## RAB4A – Ras-related protein Rab-4, Gallus gallus

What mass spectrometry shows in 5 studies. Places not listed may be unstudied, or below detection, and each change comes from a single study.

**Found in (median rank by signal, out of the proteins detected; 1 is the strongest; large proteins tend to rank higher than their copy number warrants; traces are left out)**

brain | #910 of 6300 (1 study)
midbrain | #1400 of 5800 (1 study)
liver | #1500 of 5300 (1 study)
chondrogenic micromass culture | #1800 of 5900 (1 study)

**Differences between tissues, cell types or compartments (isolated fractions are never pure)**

migrasomes (collagen) vs cell body, in Gallus gallus embryo cells: 1.5× higher (n=3)